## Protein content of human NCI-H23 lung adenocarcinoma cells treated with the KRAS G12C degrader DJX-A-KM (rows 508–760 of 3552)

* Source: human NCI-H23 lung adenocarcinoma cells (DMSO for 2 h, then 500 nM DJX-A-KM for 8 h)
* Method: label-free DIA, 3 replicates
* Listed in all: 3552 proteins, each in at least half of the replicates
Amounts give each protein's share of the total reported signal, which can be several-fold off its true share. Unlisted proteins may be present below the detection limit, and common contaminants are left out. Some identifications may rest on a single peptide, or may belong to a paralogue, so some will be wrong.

CCDC71 (Coiled-coil domain-containing protein 71): 0.027%; SNRPD1 (Small nuclear ribonucleoprotein Sm D1): 0.027%; DTYMK (Thymidylate kinase): 0.027%; EML4 (Echinoderm microtubule-associated protein-like 4): 0.027%; HNRNPAB (Heterogeneous nuclear ribonucleoprotein A/B): 0.027%; PRMT5 (Protein arginine N-methyltransferase 5): 0.027%; PABPC4 (Polyadenylate-binding protein 4): 0.027%; PSMD11 (26S proteasome non-ATPase regulatory subunit 11): 0.027%.
LIMA1 (LIM domain and actin-binding protein 1): 0.026%; RBM14 (RNA-binding protein 14): 0.026%; AHNAK (Neuroblast differentiation-associated protein AHNAK): 0.026%; AIFM1 (Apoptosis-inducing factor 1, mitochondrial): 0.026%; ITGB1 (Integrin beta-1): 0.026%; RHOA/RHOC/RHOB (Transforming protein RhoA): 0.026%; FBL (rRNA 2'-O-methyltransferase fibrillarin): 0.026%; GRB2 (Growth factor receptor-bound protein 2): 0.026%.
MT-CO2 (Cytochrome c oxidase subunit 2): 0.026%; RBM39 (RNA-binding protein 39): 0.026%; GOT1 (Aspartate aminotransferase, cytoplasmic): 0.026%; NCAPH (Condensin complex subunit 2): 0.026%; HINT2 (Adenosine 5'-monophosphoramidase HINT2): 0.026%; DSTN (Destrin): 0.026%; CANX (Calnexin): 0.026%; CAD (Multifunctional protein CAD): 0.026%.
EDF1 (Endothelial differentiation-related factor 1): 0.026%; TIGAR (Fructose-2,6-bisphosphatase TIGAR): 0.026%; NAP1L4 (Nucleosome assembly protein 1-like 4): 0.026%; SEPTIN6/SEPTIN8/SEPTIN11 (Septin-6): 0.025%; PSME2 (Proteasome activator complex subunit 2): 0.025%; PSMB4 (Proteasome subunit beta type-4): 0.025%; EIF3E (Eukaryotic translation initiation factor 3 subunit E): 0.025%; PDCD5 (Programmed cell death protein 5): 0.025%.
SRM (Spermidine synthase): 0.025%; TRAP1 (Heat shock protein 75 kDa, mitochondrial): 0.025%; HLA-H (Putative HLA class I histocompatibility antigen, alpha chain H): 0.025%; YARS1 (Tyrosine--tRNA ligase, cytoplasmic): 0.025%; RNPS1 (RNA-binding protein with serine-rich domain 1): 0.025%; LASP1 (LIM and SH3 domain protein 1): 0.025%; EIF3CL/EIF3C (Eukaryotic translation initiation factor 3 subunit C-like protein): 0.025%; SARNP (SAP domain-containing ribonucleoprotein): 0.025%.
PPP1CC/PPP1CA/PPP1CB (Serine/threonine-protein phosphatase PP1-gamma catalytic subunit): 0.025%; ZC3HAV1L (Zinc finger CCCH-type antiviral protein 1-like): 0.025%; NOP58 (Nucleolar protein 58): 0.025%; RSL1D1 (Ribosomal L1 domain-containing protein 1): 0.025%; SRI (Sorcin): 0.025%; MCM7 (DNA replication licensing factor MCM7): 0.025%; WDR43 (WD repeat-containing protein 43): 0.025%; ATP2A2 (Sarcoplasmic/endoplasmic reticulum calcium ATPase 2): 0.025%.
EZR (Ezrin): 0.025%; PSMB5 (Proteasome subunit beta type-5): 0.025%; DDX47 (Probable ATP-dependent RNA helicase DDX47): 0.024%; SF3B3 (Splicing factor 3B subunit 3): 0.024%; TARDBP (TAR DNA-binding protein 43): 0.024%; CCAR2 (Cell cycle and apoptosis regulator protein 2): 0.024%; PSMB3 (Proteasome subunit beta type-3): 0.024%; NOLC1 (Nucleolar and coiled-body phosphoprotein 1): 0.024%.
ETFB (Electron transfer flavoprotein subunit beta): 0.024%; EFTUD2 (116 kDa U5 small nuclear ribonucleoprotein component): 0.024%; PSMA2 (Proteasome subunit alpha type-2): 0.024%; IGF2BP1 (Insulin-like growth factor 2 mRNA-binding protein 1): 0.024%; PYGL (Glycogen phosphorylase, liver form): 0.024%; CORO1C (Coronin-1C): 0.024%; AFG3L2 (Mitochondrial inner membrane m-AAA protease component AFG3L2): 0.024%; POLD1 (DNA polymerase delta catalytic subunit): 0.024%.
CRYZ (Quinone oxidoreductase): 0.024%; OLA1 (Obg-like ATPase 1): 0.024%; PGRMC1 (Membrane-associated progesterone receptor component 1): 0.024%; ACP1 (Low molecular weight phosphotyrosine protein phosphatase): 0.024%; SNU13 (NHP2-like protein 1): 0.024%; HPRT1 (Hypoxanthine-guanine phosphoribosyltransferase): 0.024%; PSMD1 (26S proteasome non-ATPase regulatory subunit 1): 0.023%; FKBP1A (Peptidyl-prolyl cis-trans isomerase FKBP1A): 0.023%.
RCC2 (Protein RCC2): 0.023%; GARS1 (Glycine--tRNA ligase): 0.023%; ADH5 (Alcohol dehydrogenase class-3): 0.023%; SF3B2 (Splicing factor 3B subunit 2): 0.023%; PSMD8 (26S proteasome non-ATPase regulatory subunit 8): 0.023%; ETF1 (Eukaryotic peptide chain release factor subunit 1): 0.023%; DHX8/DHX15/DHX16 (ATP-dependent RNA helicase DHX8): 0.023%; M6PR (Cation-dependent mannose-6-phosphate receptor): 0.023%.
PLIN3 (Perilipin-3): 0.023%; TRMT112 (Multifunctional methyltransferase subunit TRM112-like protein): 0.023%; HNRNPF (Heterogeneous nuclear ribonucleoprotein F): 0.023%; DNPH1 (5-hydroxymethyl-dUMP N-hydrolase): 0.023%; LTA4H (Leukotriene A-4 hydrolase): 0.023%; ANP32A (Acidic leucine-rich nuclear phosphoprotein 32 family member A): 0.023%; PAFAH1B1 (Platelet-activating factor acetylhydrolase IB subunit beta): 0.023%; PFDN6 (Prefoldin subunit 6): 0.023%.
EIF4E (Eukaryotic translation initiation factor 4E): 0.023%; SET (Protein SET): 0.023%; IPO7 (Importin-7): 0.023%; U2AF2 (Splicing factor U2AF 65 kDa subunit): 0.023%; NEDD8 (Ubiquitin-like protein NEDD8): 0.023%; OGDH (2-oxoglutarate dehydrogenase complex component E1): 0.022%; CORO1B (Coronin-1B): 0.022%; PPM1B/PPM1A (Protein phosphatase 1B): 0.022%.
HNRNPH3 (Heterogeneous nuclear ribonucleoprotein H3): 0.022%; PPAT (Amidophosphoribosyltransferase): 0.022%; PSMC1 (26S proteasome regulatory subunit 4): 0.022%; GET3 (ATPase GET3): 0.022%; DDX1 (ATP-dependent RNA helicase DDX1): 0.022%; PSMC6 (26S proteasome regulatory subunit 10B): 0.022%; RECQL (ATP-dependent DNA helicase Q1): 0.022%; LYPLA2 (Acyl-protein thioesterase 2): 0.022%.
SART1 (U4/U6.U5 tri-snRNP-associated protein 1): 0.022%; TFG (Protein TFG): 0.022%; ABCF2 (ATP-binding cassette sub-family F member 2): 0.022%; RTN4 (Reticulon-4): 0.022%; CDV3 (Protein CDV3 homolog): 0.022%; WBP11 (WW domain-binding protein 11): 0.022%; QARS1 (Glutamine--tRNA ligase): 0.022%; BTF3L4 (Transcription factor BTF3 homolog 4): 0.022%.
DCTN2 (Dynactin subunit 2): 0.021%; HNRNPUL2 (Heterogeneous nuclear ribonucleoprotein U-like protein 2): 0.021%; EMG1 (Ribosomal RNA small subunit methyltransferase NEP1): 0.021%; ERP29 (Endoplasmic reticulum resident protein 29): 0.021%; EIF3I (Eukaryotic translation initiation factor 3 subunit I): 0.021%; CAPRIN1 (Caprin-1): 0.021%; ARPC1B (Actin-related protein 2/3 complex subunit 1B): 0.021%; MAPRE1 (Microtubule-associated protein RP/EB family member 1): 0.021%.
ACAT1 (Acetyl-CoA acetyltransferase, mitochondrial): 0.021%; FKBP3 (Peptidyl-prolyl cis-trans isomerase FKBP3): 0.021%; UBE2I (SUMO-conjugating enzyme UBC9): 0.021%; PSAP (Prosaposin): 0.021%; PSMC4 (26S proteasome regulatory subunit 6B): 0.021%; PDHA2/PDHA1 (Pyruvate dehydrogenase E1 component subunit alpha, testis-specific form, mitochondrial): 0.021%; GCN1 (Stalled ribosome sensor GCN1): 0.021%; FAM162A (Protein FAM162A): 0.021%.
DNAJC2 (DnaJ homolog subfamily C member 2): 0.021%; PRPF6 (Pre-mRNA-processing factor 6): 0.021%; NSUN2 (RNA cytosine C(5)-methyltransferase NSUN2): 0.021%; ATP1B3 (Sodium/potassium-transporting ATPase subunit beta-3): 0.021%; ST13P5/ST13 (Putative protein FAM10A5): 0.021%; PHF5A (PHD finger-like domain-containing protein 5A): 0.021%; MSH6 (DNA mismatch repair protein Msh6): 0.021%; IARS1 (Isoleucine--tRNA ligase, cytoplasmic): 0.021%.
MRTO4 (mRNA turnover protein 4 homolog): 0.02%; DDX17 (Probable ATP-dependent RNA helicase DDX17): 0.02%; EIF2S2 (Eukaryotic translation initiation factor 2 subunit 2): 0.02%; RBX1 (E3 ubiquitin-protein ligase RBX1): 0.02%; ECH1 (Delta(3,5)-Delta(2,4)-dienoyl-CoA isomerase, mitochondrial): 0.02%; SNX3 (Sorting nexin-3): 0.02%; ARPC2 (Actin-related protein 2/3 complex subunit 2): 0.02%; RAB3A/RAB8B/RAB3C/… (Ras-related protein Rab-3A): 0.02%.
TAF6 (Transcription initiation factor TFIID subunit 6): 0.02%; BOLA2 (BolA-like protein 2): 0.02%; TMTC3 (Protein O-mannosyl-transferase TMTC3): 0.02%; LSM8 (U6 snRNA-associated Sm-like protein LSm8): 0.02%; GRHPR (Glyoxylate reductase/hydroxypyruvate reductase): 0.02%; DUSP23 (Dual specificity protein phosphatase 23): 0.02%; CTNNA1 (Catenin alpha-1): 0.02%; NIT2 (Omega-amidase NIT2): 0.02%.
NARS1 (Asparagine--tRNA ligase, cytoplasmic): 0.02%; RBBP4 (Histone-binding protein RBBP4): 0.02%; MAT2A (S-adenosylmethionine synthase isoform type-2): 0.02%; ANP32B (Acidic leucine-rich nuclear phosphoprotein 32 family member B): 0.02%; BLM (RecQ-like DNA helicase BLM): 0.02%; AIP (AH receptor-interacting protein): 0.02%; SUPT16H (FACT complex subunit SPT16): 0.02%; GLS (Glutaminase kidney isoform, mitochondrial): 0.02%.
VTA1 (Vacuolar protein sorting-associated protein VTA1 homolog): 0.02%; MYDGF (Myeloid-derived growth factor): 0.02%; UBE2Z (Ubiquitin-conjugating enzyme E2 Z): 0.02%; FHL1 (Four and a half LIM domains protein 1): 0.02%; FABP5 (Fatty acid-binding protein 5): 0.02%; DNM1L (Dynamin-1-like protein): 0.02%; SNRNP200 (U5 small nuclear ribonucleoprotein 200 kDa helicase): 0.02%; AHCYL1/AHCYL2 (S-adenosylhomocysteine hydrolase-like protein 1): 0.02%.
TOMM70 (Mitochondrial import receptor subunit TOM70): 0.02%; TMEM109 (Voltage-gated monoatomic cation channel TMEM109): 0.02%; DPP3 (Dipeptidyl peptidase 3): 0.02%; DDTL/DDT (D-dopachrome decarboxylase-like protein): 0.02%; SPTBN1 (Spectrin beta chain, non-erythrocytic 1): 0.02%; SEC61B (Protein transport protein Sec61 subunit beta): 0.02%; HNRNPH2 (Heterogeneous nuclear ribonucleoprotein H2): 0.019%; RBM3 (RNA-binding protein 3): 0.019%.
SNRPA (U1 small nuclear ribonucleoprotein A): 0.019%; MCTS1 (Malignant T-cell-amplified sequence 1): 0.019%; SEPTIN2 (Septin-2): 0.019%; USP17L21/USP17L12 (Ubiquitin carboxyl-terminal hydrolase 17-like protein 21): 0.019%; CLPP (ATP-dependent Clp protease proteolytic subunit, mitochondrial): 0.019%; CUTA (Protein CutA): 0.019%; UQCRFS1/UQCRFS1P1 (Cytochrome b-c1 complex subunit Rieske, mitochondrial): 0.019%; YWHAQ (14-3-3 protein theta): 0.019%.
FHL2 (Four and a half LIM domains protein 2): 0.019%; NMT1/NMT2 (Glycylpeptide N-tetradecanoyltransferase 1): 0.019%; ZC3H15 (Zinc finger CCCH domain-containing protein 15): 0.019%; IMMT (MICOS complex subunit MIC60): 0.019%; HCFC1 (Host cell factor 1): 0.019%; PAFAH1B3 (Platelet-activating factor acetylhydrolase IB subunit alpha1): 0.019%; CBX3 (Chromobox protein homolog 3): 0.019%; BRIX1 (Ribosome biogenesis protein BRX1 homolog): 0.019%.
ATP5PB (ATP synthase peripheral stalk subunit b, mitochondrial): 0.019%; CSDE1 (Cold shock domain-containing protein E1): 0.019%; COX6B1 (Cytochrome c oxidase subunit 6B1): 0.019%; UBE2D3/UBE2D2 (Ubiquitin-conjugating enzyme E2 D3): 0.019%; ASNS (Asparagine synthetase [glutamine-hydrolyzing]): 0.019%; GLOD4 (Glyoxalase domain-containing protein 4): 0.019%; PELP1 (Proline-, glutamic acid- and leucine-rich protein 1): 0.019%; RNPEP (Aminopeptidase B): 0.019%.
PSMD4/PIPSL (26S proteasome non-ATPase regulatory subunit 4): 0.019%; LRRC47 (Leucine-rich repeat-containing protein 47): 0.019%; SLC25A13 (Electrogenic aspartate/glutamate antiporter SLC25A13, mitochondrial): 0.019%; DEK (Protein DEK): 0.019%; STAU1 (Double-stranded RNA-binding protein Staufen homolog 1): 0.019%; STAT1 (Signal transducer and activator of transcription 1-alpha/beta): 0.019%; ANXA7 (Annexin A7): 0.019%; RAB5A/RAB5B/RAB5C (Ras-related protein Rab-5A): 0.019%.
CHD4 (Chromodomain-helicase-DNA-binding protein 4): 0.019%; FEN1 (Flap endonuclease 1): 0.019%; BTF3 (Transcription factor BTF3): 0.018%; HARS1/HARS2 (Histidine--tRNA ligase, cytoplasmic): 0.018%; SCAMP3 (Secretory carrier-associated membrane protein 3): 0.018%; RAB6B/RAB6C/RAB6A (Ras-related protein Rab-6B): 0.018%; DDX46 (Probable ATP-dependent RNA helicase DDX46): 0.018%; SAFB (Scaffold attachment factor B1): 0.018%.
IPO4 (Importin-4): 0.018%; PRDX4 (Peroxiredoxin-4): 0.018%; KPNA6 (Importin subunit alpha-7): 0.018%; SGTA (Small glutamine-rich tetratricopeptide repeat-containing protein alpha): 0.018%; SNX12 (Sorting nexin-12): 0.018%; COPZ1 (Coatomer subunit zeta-1): 0.018%; DNAJC8 (DnaJ homolog subfamily C member 8): 0.018%; UBE2S (Ubiquitin-conjugating enzyme E2 S): 0.018%.
DDX18 (ATP-dependent RNA helicase DDX18): 0.018%; PRMT1 (Protein arginine N-methyltransferase 1): 0.018%; TNPO1 (Transportin-1): 0.018%; TGM2 (Protein-glutamine gamma-glutamyltransferase 2): 0.018%; G3BP2 (Ras GTPase-activating protein-binding protein 2): 0.018%; NSF (Vesicle-fusing ATPase): 0.018%; PSMB7 (Proteasome subunit beta type-7): 0.018%; CHMP1A (Charged multivesicular body protein 1a): 0.018%.
CKB (Creatine kinase B-type): 0.018%; UBQLN1 (Ubiquilin-1): 0.018%; GNAI3/GNAI1/GNAI2/… (Guanine nucleotide-binding protein G(i) subunit alpha-3): 0.018%; TYMS (Thymidylate synthase): 0.018%; TBC1D8B (TBC1 domain family member 8B): 0.018%; RPA1 (Replication protein A 70 kDa DNA-binding subunit): 0.018%; PGAM5 (Serine/threonine-protein phosphatase PGAM5, mitochondrial): 0.018%; OTUB1 (Ubiquitin thioesterase OTUB1): 0.018%.
CHCHD2/CHCHD2P9 (Coiled-coil-helix-coiled-coil-helix domain-containing protein 2): 0.018%; EIF3J (Eukaryotic translation initiation factor 3 subunit J): 0.018%; TOMM40 (Mitochondrial import receptor subunit TOM40 homolog): 0.018%; PFN2 (Profilin-2): 0.018%; SBDS (Ribosome maturation protein SBDS): 0.018%; VBP1 (Prefoldin subunit 3): 0.018%; RNF114 (E3 ubiquitin-protein ligase RNF114): 0.018%; NPEPPSL1/NPEPPS (Puromycin-sensitive aminopeptidase-like protein): 0.018%.
ZNF638 (Zinc finger protein 638): 0.018%; PGD (6-phosphogluconate dehydrogenase, decarboxylating): 0.018%; IMP4 (U3 small nucleolar ribonucleoprotein protein IMP4): 0.017%; HNRNPUL1 (Heterogeneous nuclear ribonucleoprotein U-like protein 1): 0.017%; NPM3 (Nucleoplasmin-3): 0.017%.